## Large ribosomal subunit protein uL30 (Rpl7), Rattus norvegicus

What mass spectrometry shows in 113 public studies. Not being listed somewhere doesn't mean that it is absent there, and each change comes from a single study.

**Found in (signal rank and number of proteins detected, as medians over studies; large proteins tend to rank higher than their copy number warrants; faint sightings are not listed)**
  heart primordium  #34 of 7200 (1 study)
  primitive heart tube  #53 of 7100 (1 study)
  INS-1 cells  #61 of 5000 (1 study)
  INS-1E cells  #94 of 10000 (1 study)
  RCS cells  #64 of 3400 (1 study)
  Sertoli cells  #77 of 4400 (1 study)
  spermatids  #79 of 4200 (1 study)
  ovary  #68 of 2400 (1 study)
  cultured neuronal cells  #150 of 6300 (1 study)
  INS-1 832/13 cells  #110 of 3200 (1 study)
  spermatocytes  #130 of 4300 (1 study)
  R28 cells  #140 of 4200 (1 study)
  cardiac fibroblasts  #120 of 2800 (1 study)
  submandibular gland  #180 of 4700 (1 study)
  NR8383 cells  #190 of 3700 (2 studies, 170 to 210)
  cortical neurons  #220 of 4700 (1 study)
  thymus  #200 of 3800 (1 study)
  cardiomyocytes  #180 of 3000 (3 studies, 160 to 410)
  glomerulus  #280 of 6200 (1 study)
  kidney tubules  #300 of 5900 (1 study)
  liver microtissues  #120 of 880 (1 study)
  testis  #240 of 3000 (4 studies, 140 to 330)
  bone marrow mesenchymal stromal cells  #380 of 7300 (1 study)
  NR8383 macrophages  #170 of 1300 (1 study)
  astrocytes  #220 of 2200 (2 studies, 220 to 230)
  lung  #340 of 5100 (3 studies, 220 to 380)
  atrial cardiomyocytes  #320 of 4400 (1 study)
  PC12 cells  #290 of 3600 (3 studies, 220 to 430)
  blood  #180 of 1400 (1 study)
  primary hepatocytes  #240 of 2200 (1 study)
  left atrium  #390 of 5600 (1 study)
  biotube graft  #210 of 1600 (1 study)
  left ventricle  #390 of 5400 (1 study)
  oligodendrocyte precursor cells  #320 of 3400 (1 study)
  skeletal muscle  #290 of 2600 (2 studies, 190 to 380)
  ependymal cells  #190 of 1100 (1 study)
  periodontal ligament  #140 of 600 (1 study)
  liver  #320 of 3000 (12 studies, middle half 260 to 430)
  right atrium  #450 of 5700 (1 study)
  spleen  #310 of 2600 (1 study)
  prostate  #390 of 3900 (1 study)
  C6 cells  #210 of 1100 (2 studies, 150 to 270)
  kidney  #420 of 4000 (6 studies, 110 to 800)
  neurointermediate lobe of pituitary  #580 of 7400 (2 studies, 500 to 660)
  tendon  #110 of 220 (1 study)
  heart ventricle  #380 of 2100 (1 study)
  right ventricle  #490 of 3200 (2 studies, 410 to 570)
  skin  #240 of 780 (1 study)
  medial prefrontal cortex  #590 of 4500 (1 study)
  colon  #400 of 1800 (1 study)
  medial amygdala  #630 of 4500 (1 study)
  trigeminal ganglion  #660 of 4800 (1 study)
  tibialis anterior muscle  #250 of 640 (1 study)
  plantaris muscle  #350 of 1100 (1 study)
  cerebellar white matter  #740 of 4900 (1 study)
  heart left ventricle  #620 of 3300 (4 studies, 450 to 930)
  frontal cortex  #840 of 5800 (2 studies, 610 to 1100)
  hippocampus  #770 of 4200 (10 studies, middle half 520 to 1000)
  muscle  #460 of 1400 (1 study)
  cerebral cortex  #770 of 3900 (1 study)
  cochlea  #570 of 2000 (1 study)
  neocortex  #730 of 3300 (1 study)
  heart  #600 of 2100 (13 studies, middle half 520 to 730)
  cerebellum molecular layer  #950 of 5100 (1 study)
  brain  #760 of 3100 (8 studies, middle half 580 to 940)
  nucleus accumbens  #1200 of 5900 (2 studies, 810 to 1600)
  bronchoalveolar lavage fluid  #520 of 1100 (1 study)
  lateral septum  #1000 of 3800 (1 study)
  spinal cord  #1300 of 5500 (4 studies, 440 to 2300)
  spinal dorsal horn  #1200 of 1700 (1 study)

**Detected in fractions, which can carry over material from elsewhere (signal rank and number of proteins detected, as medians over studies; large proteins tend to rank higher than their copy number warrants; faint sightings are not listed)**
  liver, microsomes  #44 of 5400 (1 study)
  INS-1E cells, nucleus  #59 of 9300 (1 study)
  INS-1E cells, membranes  #70 of 9300 (1 study)
  L6 myoblasts, membranes  #170 of 6200 (1 study)
  spermatids, manchette  #140 of 1700 (1 study)
  INS-1E cells, cytoplasm  #300 of 6800 (1 study)
  forebrain, nucleus  #110 of 850 (1 study)
  brain, synaptic vesicles  #300 of 3200 (1 study)
  right ventricle, mitochondria  #260 of 2500 (1 study)
  hippocampus, synaptoneurosomes  #470 of 3800 (1 study)
  cardiomyocytes, membranes and myofilaments  #320 of 1500 (1 study)
  PC12 cells, culture medium  #360 of 1900 (1 study)
  hippocampus, synaptosomes  #420 of 2100 (1 study)
  cultured neurons, membranes  #520 of 2300 (1 study)
  frontal cortex, synaptosomes  #900 of 6700 (1 study)
  cultured neuronal cells, culture medium  #680 of 2900 (1 study)

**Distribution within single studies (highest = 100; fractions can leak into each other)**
  liver 100, spleen 52, testis 52, skeletal muscle 48, down to heart 25
  liver 100, testis 81, kidney 64, brain 45
  fractions of INS-1E cells: nucleus 100, membranes 50, whole 39, cytoplasm 20

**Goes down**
  3 days of differentiation vs undifferentiated myoblasts — membrane-enriched fraction of rat L6 myoblast cell line differentiated into myotubes — 1.6-fold (n=3)
  7-day myotubes vs undifferentiated myoblasts — membrane-enriched fraction of rat L6 myoblast cell line differentiated into myotubes — 1.8-fold (n=3)

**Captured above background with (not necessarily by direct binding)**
  PDE3A1-mCherry pull-down vs mCherry alone — RFP-Trap pull-downs from neonatal rat ventricular myocytes — 2.9-fold (n=3)

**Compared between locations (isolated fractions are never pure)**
  synaptic vesicle fraction vs synaptosome fraction — Rattus norvegicus brain — 2.3-fold higher (n=3)
  brain vs liver — Rattus norvegicus — 2.1-fold lower (n=3)
  cytoplasm vs total lysate — Rattus norvegicus INS-1E cells — 2.4-fold lower (n=3)
  nucleus vs total lysate — Rattus norvegicus INS-1E cells — 2.5-fold higher (n=3)
  kidney vs liver — Rattus norvegicus — 1.6-fold lower (n=3)
  liver vs brain — Rattus norvegicus — 3.2-fold higher (n=8, technical repeats)
  lung vs kidney — Rattus norvegicus — 1.7-fold lower (n=4)
  skeletal muscle vs liver, both fresh frozen — Rattus norvegicus — 3.3-fold lower (n=4)
  skeletal muscle vs heart — Rattus norvegicus — 2.2-fold higher (n=8, technical repeats)
  testis vs liver, both fresh frozen — Rattus norvegicus — 1.5-fold lower (n=4)